**UL70, DNA primase, Human cytomegalovirus [F5HG51]**

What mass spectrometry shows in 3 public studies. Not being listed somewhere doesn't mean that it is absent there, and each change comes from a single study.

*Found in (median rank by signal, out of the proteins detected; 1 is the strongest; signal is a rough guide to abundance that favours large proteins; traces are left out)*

HFFF-TERT fibroblasts (Homo sapiens with Human betaherpesvirus 5): no. 1700 of 7800 (1 study)
fibroblasts (Homo sapiens with human cytomegalovirus): no. 1900 of 6600 (1 study)
HFFF2 cells (Homo sapiens with Human betaherpesvirus 5): no. 2000 of 6800 (1 study)